Title: Forodesine and purine metabolites in cytokine-stimulated Ent2-knockout mouse primary astrocytes

Primary astrocytes were cultured from the brains of newborn mice lacking Ent2 (Slc29a2), an equilibrative nucleoside transporter that moves nucleosides such as inosine across the plasma membrane. The cells were stimulated for 24 h with TNF-alpha and IL-1alpha to induce a reactive, inflammatory state, with or without forodesine. Forodesine inhibits purine nucleoside phosphorylase (PNP), which splits inosine into hypoxanthine and ribose-1-phosphate and so feeds the ribose into energy metabolism. Intracellular polar metabolites were measured by targeted HILIC LC-MS in negative ion mode.

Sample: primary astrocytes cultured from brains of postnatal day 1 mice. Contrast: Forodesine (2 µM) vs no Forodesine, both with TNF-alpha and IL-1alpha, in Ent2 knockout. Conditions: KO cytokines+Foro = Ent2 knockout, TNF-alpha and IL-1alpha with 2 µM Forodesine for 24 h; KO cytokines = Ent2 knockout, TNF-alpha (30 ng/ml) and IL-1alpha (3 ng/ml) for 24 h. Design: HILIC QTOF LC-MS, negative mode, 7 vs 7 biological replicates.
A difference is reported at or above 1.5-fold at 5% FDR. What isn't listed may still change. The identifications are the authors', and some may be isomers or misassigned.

Of 27 compounds tested, none was higher and 2 lower in “KO cytokines+Foro” than in “KO cytokines”.

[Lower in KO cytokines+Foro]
Xanthine: 1.7x, 7/7 agree; Hypoxanthine: 1.7x, 7/7 agree.

Both metabolites that fall, hypoxanthine and xanthine, lie downstream of PNP: hypoxanthine is its product from inosine and is then oxidized to xanthine. This is the expected signature of PNP inhibition.